# Arabidopsis thaliana PRP40A, Pre-mRNA-processing protein 40A [B6EUA9]

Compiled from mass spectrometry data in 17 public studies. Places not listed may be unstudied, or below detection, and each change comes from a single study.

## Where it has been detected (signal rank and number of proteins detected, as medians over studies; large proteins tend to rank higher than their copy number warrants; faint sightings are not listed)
cultured cells — #1200 of 3500 (1 study)
whole plant — #3400 of 10000 (1 study)
cell suspension culture — #2600 of 4800 (1 study)
seedling — #3000 of 5800 (5 studies, 620 to 4000)
root — #3800 of 7100 (2 studies, 3000 to 4600)
seed — #4900 of 7800 (1 study)

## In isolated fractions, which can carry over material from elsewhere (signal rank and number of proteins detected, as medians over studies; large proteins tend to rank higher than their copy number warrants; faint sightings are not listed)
cultured cells, clathrin-coated vesicles — #910 of 3400 (1 study)

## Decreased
seeds of Arabidopsis thaliana accession Col-0; imbibed (48 h) vs after-ripened seeds, monosomal fraction: 5.5-fold (n=3)
Arabidopsis thaliana plants; carbon starvation vs control with carbon, in atg5 knockout: 3.1-fold (n=4)
Arabidopsis thaliana plants; nitrogen starvation vs control with nitrogen, in atg5 knockout: 3.2-fold (n=4)
Arabidopsis thaliana plants; nitrogen starvation vs control with nitrogen, in atg7 knockout: quantified only in atg7 control (n=4)
Arabidopsis thaliana plants; nitrogen starvation vs control with nitrogen, in atg8 nine-gene mutant: 2-fold (n=4)

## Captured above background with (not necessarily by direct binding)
streptavidin pull-downs from 10-day-old Arabidopsis thaliana seedlings; ACINUS-TurboID vs TurboID-YFP control: 13-fold (n=3)
streptavidin pull-downs from 10-day-old Arabidopsis thaliana seedlings; ACINUSΔRSB-TurboID vs TurboID-YFP control: 2.2-fold (n=3)
streptavidin pull-downs from 10-day-old Arabidopsis thaliana seedlings; SR45-TurboID vs TurboID-YFP control: 8.4-fold (n=3)
streptavidin pull-downs from biotin-treated Arabidopsis thaliana seedlings expressing TurboID fusions; RSB-TurboID pull-down vs YFP-TurboID control: 11-fold (n=3)
streptavidin pull-downs from 7-day-old Arabidopsis thaliana seedlings expressing TurboID-Venus-ROP6 vs streptavidin pull-downs from 7-day-old Arabidopsis thaliana seedlings expressing TurboID-YFP; TurboID-ROP6 pull-down vs TurboID-YFP alone, both IAA-treated: 8.9-fold (n=3)